Title: Oryza sativa Os02g0195500 Os02g0195500 protein [Q6H7P9]

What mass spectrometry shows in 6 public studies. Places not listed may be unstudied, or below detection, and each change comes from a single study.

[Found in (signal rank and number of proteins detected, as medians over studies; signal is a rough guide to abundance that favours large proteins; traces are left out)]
shoot; rank 1200 of 4300 (1 study)
shoot (Oryza sativa with Rhizoctonia solani); rank 1300 of 4300 (1 study)
seedling; rank 1800 of 4200 (1 study)
leaf; rank 3500 of 7700 (4 studies, 1800 to 4300)